Sult2a1 (Sulfotransferase 2A1), Rattus norvegicus [P15709]

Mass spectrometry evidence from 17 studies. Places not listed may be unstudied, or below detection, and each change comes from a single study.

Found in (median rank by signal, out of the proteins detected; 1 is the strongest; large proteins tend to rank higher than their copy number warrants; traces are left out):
liver [rank 430 of 3000 (14 studies, middle half 250 to 760)]
primary hepatocytes [rank 470 of 2200 (1 study)]
liver microtissues [rank 480 of 880 (1 study)]

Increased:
morphine (10 mg/kg daily, 10 days) vs saline control, in liver microsomal fraction of adult male Wistar rats: 2.6-fold (n=3)

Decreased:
ZSF1 obese HFpEF vs WKY control, in liver of rats: 1.7-fold (n=5)

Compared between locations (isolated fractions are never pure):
brain vs liver, in Rattus norvegicus: quantified only in liver (n=3)
kidney vs liver, in Rattus norvegicus: quantified only in liver (n=3)
liver vs brain, in Rattus norvegicus: 4.8-fold higher (n=8, technical repeats)
testis vs liver, both fresh frozen, in Rattus norvegicus: quantified only in liver frozen (n=4)
testis vs liver, in Rattus norvegicus: quantified only in liver (n=3)